== PC 20:5_20:5 ==

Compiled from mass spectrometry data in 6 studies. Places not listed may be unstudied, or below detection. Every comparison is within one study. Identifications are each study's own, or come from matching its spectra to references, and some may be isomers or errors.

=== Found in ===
  skeletal muscle (Danio rerio); 1 study
  whole body (Haemonchus contortus); 1 study
  liver (Mus musculus); 1 study
  blood plasma (Mus musculus); 1 study
  optic chiasm (Xenopus laevis); 1 study

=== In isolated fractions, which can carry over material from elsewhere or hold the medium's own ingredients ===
  skeletal muscle, mitochondria (Mus musculus); 1 study

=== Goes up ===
  LPS (5 h) vs vehicle [liver of pregnant mice at gestational day 17]: 1.8x (n=7)

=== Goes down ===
  LPS (24 h) vs vehicle [liver of pregnant mice at gestational day 17]: 1.6x (n=7)